# FA 18:4

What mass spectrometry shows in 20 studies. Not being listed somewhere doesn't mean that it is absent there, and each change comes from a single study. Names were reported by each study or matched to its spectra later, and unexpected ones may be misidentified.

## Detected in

• blood plasma (Homo sapiens) | 5 studies
• blood serum (Homo sapiens) | 4 studies
• urine (Homo sapiens) | 2 studies
• feces (Mus musculus) | 2 studies
• blood serum (Mus musculus) | 2 studies
• liver (Homo sapiens) | 1 study
• umbilical cord blood plasma (Homo sapiens) | 1 study
• adrenal gland (Mus musculus) | 1 study
• brown adipose tissue (Mus musculus) | 1 study
• ear skin (Mus musculus) | 1 study
• kidney (Mus musculus) | 1 study
• liver (Mus musculus) | 1 study
• small intestine (Mus musculus) | 1 study
• testis (Mus musculus) | 1 study
• white adipose tissue (Mus musculus) | 1 study
• bone marrow-derived macrophages (Mus musculus) | 1 study
• basal ganglia (Mus musculus) | 1 study
• cerebellum (Mus musculus) | 1 study
• cerebral cortex (Mus musculus) | 1 study
• hippocampus (Mus musculus) | 1 study
• hypothalamus (Mus musculus) | 1 study
• medulla (Mus musculus) | 1 study
• midbrain (Mus musculus) | 1 study
• olfactory bulb (Mus musculus) | 1 study
• pons (Mus musculus) | 1 study
• thalamus (Mus musculus) | 1 study
• extensor digitorum longus muscle (Mus musculus) | 1 study
• soleus muscle (Mus musculus) | 1 study
• spleen (Myotis lucifugus) | 1 study
• spleen (Myotis lucifugus with Pseudogymnoascus destructans) | 1 study
• white adipose tissue (Myotis lucifugus) | 1 study
• blood plasma (Rattus norvegicus) | 1 study
• hippocampus (Rattus norvegicus) | 1 study
• gastrocnemius muscle (Rattus norvegicus) | 1 study
• lung (Rattus norvegicus) | 1 study
• liver (Rattus norvegicus) | 1 study
• brown adipose tissue (Rattus norvegicus) | 1 study
• white adipose tissue (Rattus norvegicus) | 1 study
• kidney (Rattus norvegicus) | 1 study
• heart (Rattus norvegicus) | 1 study

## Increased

• bone marrow-derived macrophages from male C57BL/6J mice | TLR3 ligand (48 h) vs untreated | 1.5x (n=4)
• bone marrow-derived macrophages from male C57BL/6J mice | TLR4 ligand (48 h) vs no ligand, both preloaded with acetylated LDL | 1.8x (n=4)
• bone marrow-derived macrophages differentiated in culture from C57BL/6J mice | TLR3 ligand (48 h) vs untreated | 1.7x (n=4)
• bone marrow-derived macrophages differentiated in culture from C57BL/6J mice | TLR4 ligand (48 h) vs untreated | 1.6x (n=4)
• bone marrow-derived macrophages from C57BL/6J mice | TLR3 ligand (48 h) vs untreated, wild type | 1.7x (n=3)
• bone marrow-derived macrophages from C57BL/6J mice | TLR4 ligand (48 h) vs untreated, wild type | 1.6x (n=4)
• bone marrow-derived macrophages from C57BL/6J mice | TLR3 ligand (48 h) vs untreated | 1.8x (n=4)
• bone marrow-derived macrophages from C57BL/6J mice | TLR4 ligand (48 h) vs untreated | 1.8x (n=4)
• bone marrow-derived macrophages from C57BL/6J mice | TLR7 ligand (48 h) vs untreated | 1.7x (n=4)
• bone marrow-derived macrophages from C57BL/6J mice | TLR9 ligand (48 h) vs untreated | 1.5x (n=4)
• bone marrow-derived macrophages from C57BL/6J mice | TLR4 ligand (48 h) vs untreated, in MyD88 knockout | 1.8x (n=4)
• bone marrow-derived macrophages from C57BL/6J mice, wild-type | TLR3 ligand vs untreated | 1.7x (n=4)

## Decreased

• serum of female C57BL/6J mice bearing subcutaneous tumors | low-fiber purified diet vs chow, both with anti-PD-1 | 7.5x (n=8)
• feces of female C57BL/6J mice bearing subcutaneous tumors | high-cellulose purified diet with 8% inulin vs low-fiber purified diet, both with anti-PD-1 | 2.3x (n=6)
• kidney of 8-10 week old male C57BL/6J mice | Fads2 knockout vs wild type | 1.6x (n=3)
• liver of 8-10 week old male C57BL/6J mice | Fads2 knockout vs wild type | 1.7x (n=3)
• white adipose tissue of 8-10 week old male C57BL/6J mice | Fads2 knockout vs wild type | 1.6x (n=3)